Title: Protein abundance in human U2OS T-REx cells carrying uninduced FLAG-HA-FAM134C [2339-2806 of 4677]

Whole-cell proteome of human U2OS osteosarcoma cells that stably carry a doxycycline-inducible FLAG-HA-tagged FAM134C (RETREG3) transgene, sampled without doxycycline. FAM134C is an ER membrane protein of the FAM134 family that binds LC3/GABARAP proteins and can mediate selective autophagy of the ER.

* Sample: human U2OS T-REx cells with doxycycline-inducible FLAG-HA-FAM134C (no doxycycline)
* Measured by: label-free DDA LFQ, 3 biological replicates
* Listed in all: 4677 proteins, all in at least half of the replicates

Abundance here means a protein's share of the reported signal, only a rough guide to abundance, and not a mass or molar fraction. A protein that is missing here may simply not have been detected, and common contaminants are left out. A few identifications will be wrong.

ABRACL: 28 ppm; NUP160: 28 ppm; APIP: 28 ppm; KNTC1: 28 ppm; CWF19L1: 28 ppm; KCMF1: 28 ppm; MIX23: 28 ppm; H1-2: 28 ppm; SLC30A1: 28 ppm; SOAT1: 28 ppm.
BRIX1: 28 ppm; SNRNP40: 28 ppm; AIFM2: 28 ppm; WAPL: 28 ppm; CCDC50: 28 ppm; TMPO: 28 ppm; MBD3: 28 ppm; RANBP10: 28 ppm; RDH14: 27 ppm; DCPS: 27 ppm.
PAPOLA: 27 ppm; GGA2: 27 ppm; LAMC1: 27 ppm; PWP1: 27 ppm; DEK: 27 ppm; MRPS10: 27 ppm; HEBP2: 27 ppm; RRAS2: 27 ppm; MMUT: 27 ppm; GOSR1: 27 ppm.
ARF6: 27 ppm; SRA1: 27 ppm; MAP9: 27 ppm; CCDC25: 27 ppm; GRIPAP1: 27 ppm; PDXP: 27 ppm; AAMP: 27 ppm; PTPN12: 27 ppm; LCP1: 27 ppm; VTI1B: 27 ppm.
DERA: 27 ppm; FN3KRP: 27 ppm; ABHD11: 27 ppm; TTI1: 27 ppm; ATP6V1D: 27 ppm; NFS1: 27 ppm; HDHD2: 27 ppm; SMAP1: 27 ppm; HSF1: 27 ppm; SDAD1: 27 ppm.
SAR1B: 27 ppm; ZC3HAV1L: 27 ppm; HDAC7: 27 ppm; NF1: 27 ppm; CLPB: 27 ppm; SERPINB1: 27 ppm; LZTFL1: 27 ppm; ISOC2: 27 ppm; PDCD2L: 27 ppm; POLR1C: 27 ppm.
TJP1: 27 ppm; RNASEH2A: 27 ppm; DCUN1D5: 27 ppm; ADA: 26 ppm; ZFPL1: 26 ppm; GCC2: 26 ppm; GATAD2B: 26 ppm; APPL1: 26 ppm; INTS9: 26 ppm; PLEK2: 26 ppm.
ARFGAP3: 26 ppm; PRPF31: 26 ppm; CSPG4: 26 ppm; HAGH: 26 ppm; ARL2: 26 ppm; COX6C: 26 ppm; MRPL38: 26 ppm; PPP1R2/PPP1R2B: 26 ppm; PABPN1/BCL2L2: 26 ppm; LCMT1: 26 ppm.
GGA3: 26 ppm; PPM1B: 26 ppm; MRPL14: 26 ppm; DDI2: 26 ppm; GLMN: 26 ppm; TUBGCP3: 26 ppm; GRN: 26 ppm; NDUFV1: 26 ppm; CHML: 26 ppm; GMDS: 26 ppm.
MRPL19: 26 ppm; PC: 26 ppm; GNA13: 26 ppm; RBBP5: 26 ppm; HDAC1: 26 ppm; GOLGA3: 26 ppm; FAM120A: 26 ppm; SH3KBP1: 26 ppm; SERF2: 25 ppm; EIF4E2: 25 ppm.
TRIM21: 25 ppm; EIF2D: 25 ppm; ERGIC3: 25 ppm; SRGAP2/SRGAP2B: 25 ppm; SPAG7: 25 ppm; ATAD3A: 25 ppm; STXBP6: 25 ppm; FBL: 25 ppm; EXOSC10: 25 ppm; MOCS2: 25 ppm.
POLR3C: 25 ppm; ABCB7: 25 ppm; SMAD3: 25 ppm; DPP9: 25 ppm; NCBP1: 25 ppm; WASH3P/WASH2P/WASHC1/…: 25 ppm; PHF6: 25 ppm; DCTN6: 25 ppm; VPS16: 25 ppm; VPS33A: 25 ppm.
QSOX2: 25 ppm; GTF2E2: 25 ppm; EMC7: 25 ppm; SEC61G: 25 ppm; DIS3L2: 25 ppm; MYBBP1A: 25 ppm; CHP1: 25 ppm; MAPRE3: 25 ppm; IDI1: 25 ppm; GNG5: 25 ppm.
FSTL1: 25 ppm; AAR2: 24 ppm; RIPOR1: 24 ppm; TRMT61A: 24 ppm; MGME1: 24 ppm; ACSL1: 24 ppm; TIMM10: 24 ppm; PRPS2: 24 ppm; ELAVL1: 24 ppm; XAB2: 24 ppm.
ZWILCH: 24 ppm; STX7: 24 ppm; CCNT1: 24 ppm; LARP4: 24 ppm; TPRKB: 24 ppm; MRPL41: 24 ppm; KIF3A: 24 ppm; ECH1: 24 ppm; FNBP1: 24 ppm; RPS6KB1: 24 ppm.
RIPK1: 24 ppm; ATG9A: 24 ppm; PEX5: 24 ppm; NUFIP2: 24 ppm; TIMM23/TIMM23B: 24 ppm; UAP1L1: 24 ppm; PREPL: 24 ppm; MDN1: 24 ppm; TFIP11: 24 ppm; TBC1D23: 24 ppm.
VAMP3: 24 ppm; NR2C1: 24 ppm, seen in 2 of 3; HSPE1-MOB4: 24 ppm; USP10: 24 ppm; PARD3: 24 ppm; ADD3: 24 ppm; GNAI3: 24 ppm; DPF2: 24 ppm; DPH2: 24 ppm; TLK2: 24 ppm.
RFK: 24 ppm; STAT2: 24 ppm; GINS1: 24 ppm; GATD1: 24 ppm; HEATR5B: 24 ppm; SPART: 24 ppm; MRTFB: 24 ppm; NUP58: 23 ppm; ENO3: 23 ppm; PIGT: 23 ppm.
NECTIN2: 23 ppm; GLRX5: 23 ppm; ANKRD52: 23 ppm; EXOC6B: 23 ppm; LPIN1: 23 ppm; CAPZA2: 23 ppm; ARMCX3: 23 ppm; SURF4: 23 ppm; COQ6: 23 ppm; NEDD4: 23 ppm.
VPS25: 23 ppm; TMEM263: 23 ppm; SERPINB8: 23 ppm; RFC1: 23 ppm; LAMTOR1: 23 ppm; CMSS1: 23 ppm; SGTB: 23 ppm; EXOC8: 23 ppm; ZC3H4: 23 ppm; HSDL1: 23 ppm.
MRPS18A: 23 ppm; DBR1: 23 ppm; RNF213: 23 ppm; CPT2: 23 ppm; GNG12: 23 ppm; ADD1: 23 ppm; ARHGEF18: 23 ppm; EIF1AD: 23 ppm; MCAT: 23 ppm; INTS11: 23 ppm.
GCDH: 23 ppm; PSMG1: 23 ppm; INTS13: 23 ppm; ARPC1A: 23 ppm; BLM: 23 ppm; RNF2: 23 ppm; BCLAF1: 23 ppm; HZGJ: 23 ppm; KGD4: 23 ppm; PIGS: 23 ppm.
RPAP1: 22 ppm; GCFC2: 22 ppm; RAI14: 22 ppm; POLR2G: 22 ppm; MRPL27: 22 ppm; KIF21A: 22 ppm; PON2: 22 ppm; MRPL10: 22 ppm; CMBL: 22 ppm; NACC1: 22 ppm.
NOL11: 22 ppm; DDX27: 22 ppm; PSME4: 22 ppm; WIPI2: 22 ppm; ARHGAP17: 22 ppm; EXOSC5: 22 ppm; TM9SF2: 22 ppm; HSPA14: 22 ppm; PDCD2: 22 ppm; GORASP2: 22 ppm.
NUCKS1: 22 ppm; WRAP53: 22 ppm; ANAPC7: 22 ppm; CEP192: 22 ppm; TNPO2: 22 ppm; TAOK1: 22 ppm; WASHC5: 22 ppm; RAD21: 22 ppm; GOLGA4: 22 ppm; PACSIN3: 22 ppm.
MYO9A: 22 ppm; MNAT1: 22 ppm; SAC3D1: 22 ppm; RBBP9: 22 ppm; CPPED1: 22 ppm; CHTF8: 22 ppm; FAF2: 22 ppm; PTER: 22 ppm; LMCD1: 22 ppm; DUS3L: 22 ppm.
PDCD10: 22 ppm; METTL1: 22 ppm; ZFYVE19: 22 ppm; ZNF185: 22 ppm; MRPL48: 22 ppm; PAK4: 22 ppm; MRPS31: 22 ppm; COPS7B: 22 ppm; GLA: 22 ppm; FXN: 22 ppm.
DPYSL4: 22 ppm; STAM2: 22 ppm; SCO1: 21 ppm; HNRNPLL: 21 ppm; COQ5: 21 ppm; SLC25A11: 21 ppm; LRP1: 21 ppm; PPIL4: 21 ppm; CDK5RAP1: 21 ppm; CLNS1A: 21 ppm.
AP3S1: 21 ppm; HEATR6: 21 ppm; LRRFIP2: 21 ppm; GOLGA2: 21 ppm; TACC1: 21 ppm; STXBP3: 21 ppm; EPS15: 21 ppm; COX17: 21 ppm; CHMP7: 21 ppm; ARMC8: 21 ppm.
COX5B: 21 ppm; MED15: 21 ppm; C11orf54: 21 ppm; CAMK4: 21 ppm; COA7: 21 ppm; DHX16: 21 ppm; SNX17: 21 ppm; RO60: 21 ppm; EXOSC6: 21 ppm; MED18: 21 ppm.
RNF181: 21 ppm; SKA3: 21 ppm; BIRC6: 21 ppm; ITCH: 21 ppm; RAB11FIP5: 21 ppm; DNAJB5: 21 ppm; ORC3: 21 ppm; EPS15L1: 21 ppm; PPWD1: 20 ppm; MRPL21: 20 ppm.
CRNKL1: 20 ppm; ELOVL1: 20 ppm; SUMO1: 20 ppm; FLAD1: 20 ppm; DNAJC19: 20 ppm; HDAC6: 20 ppm; PARVG: 20 ppm; ARHGEF1: 20 ppm; PPIL3: 20 ppm; WFS1: 20 ppm.
PM20D2: 20 ppm; GLTP: 20 ppm; HEXB: 20 ppm; USP3: 20 ppm; KIAA1217: 20 ppm; BABAM1: 20 ppm; FNTB: 20 ppm; DYNLRB1/DYNLRB2: 20 ppm; BUD23: 20 ppm; FAM98A: 20 ppm.
DR1: 20 ppm; ARAF: 20 ppm; PYM1: 20 ppm; WDR48: 20 ppm; GPATCH8: 20 ppm; ITSN2: 20 ppm; COL6A1: 20 ppm; METTL17: 20 ppm; NBEAL2: 20 ppm; ALDH16A1: 20 ppm.
UBASH3B: 20 ppm; MORF4L1: 20 ppm; ALDH3A2: 20 ppm; UPF2: 20 ppm; PNN: 20 ppm; RRBP1: 20 ppm; SCPEP1: 20 ppm; PALS2: 20 ppm; CLU: 20 ppm; METTL2A: 20 ppm.
TBL2: 20 ppm; TIA1: 20 ppm; RPS6KA3: 20 ppm; AAAS: 20 ppm; SPATA31E1: 20 ppm; DNAJC17: 19 ppm; ARIH1: 19 ppm; CCS: 19 ppm; RABL6: 19 ppm; MYO9B: 19 ppm.
COQ9: 19 ppm; TRAPPC5: 19 ppm; CCDC93: 19 ppm; SUMO3: 19 ppm; NFXL1: 19 ppm; MED12: 19 ppm; FSD1: 19 ppm; SEC24A: 19 ppm; PRPF6: 19 ppm; TUFT1: 19 ppm.
BNIP2: 19 ppm; WDFY1: 19 ppm; RWDD1: 19 ppm; CHM: 19 ppm; SAP30BP: 19 ppm; PARP9: 19 ppm; RBM10: 19 ppm; NDUFS2: 19 ppm; MMADHC: 19 ppm; PBDC1: 19 ppm.
ASL: 19 ppm; NDUFB10: 19 ppm; TAPBP: 19 ppm; TSC2: 19 ppm; BUB1B: 19 ppm; BCL2L13: 19 ppm; EYA3: 19 ppm; SEC61B: 19 ppm; WASHC2A/WASHC2C: 19 ppm; SARS2: 19 ppm.
GSTT1: 19 ppm; EPM2AIP1: 19 ppm; ABHD12: 19 ppm; POMK: 19 ppm; LPCAT1: 19 ppm; SQLE: 19 ppm; TM9SF4: 19 ppm; MCRIP1: 19 ppm; TSC22D2: 19 ppm; NDUFS8: 19 ppm.
TTI2: 19 ppm; GOPC: 19 ppm; AGFG1: 19 ppm; SDF4: 19 ppm; DHODH: 19 ppm; SACS: 19 ppm; SRPK1: 19 ppm; NDUFB6: 19 ppm; OSTF1: 18 ppm; MRPL40: 18 ppm.
THOC3: 18 ppm; MEAK7: 18 ppm; LGALSL: 18 ppm; NEDD1: 18 ppm; HEXA: 18 ppm; HIKESHI: 18 ppm; GSDME: 18 ppm; BABAM2: 18 ppm; GUF1: 18 ppm; ECE1: 18 ppm.
CHRAC1: 18 ppm; SDF2: 18 ppm; TBC1D1: 18 ppm; RHEB: 18 ppm; POLR2L: 18 ppm; GSPT2: 18 ppm; AP2A2: 18 ppm; EPHB2: 18 ppm; DDX24: 18 ppm; CTSL: 18 ppm.
SUPV3L1: 18 ppm; GET4: 18 ppm; INPPL1: 18 ppm; YES1: 18 ppm; CHEK1: 18 ppm; KYAT3: 18 ppm; HMCES: 18 ppm; YME1L1: 18 ppm; XRN1: 18 ppm; FASTKD5: 18 ppm.
NOA1: 18 ppm; GPT2: 18 ppm; PKP2: 18 ppm; LAMP2: 18 ppm; SNX15: 18 ppm; RRAGC/RRAGD: 18 ppm; GRK2: 18 ppm; ARID1A: 18 ppm; POLR2I: 18 ppm; AXL: 18 ppm.
MIPEP: 18 ppm; VDAC3: 18 ppm; TARS2: 18 ppm; STX16: 18 ppm; LSG1: 18 ppm; RABGAP1: 18 ppm; JUP: 18 ppm; GTF3C1: 18 ppm; ANKFY1: 17 ppm; TMSB15B/TMSB15A: 17 ppm.
SKIC3: 17 ppm; DIAPH3: 17 ppm; OSBPL8: 17 ppm; MACROD1: 17 ppm; MAN2B1: 17 ppm; CLPTM1L: 17 ppm; CHMP3: 17 ppm; SH3PXD2B: 17 ppm.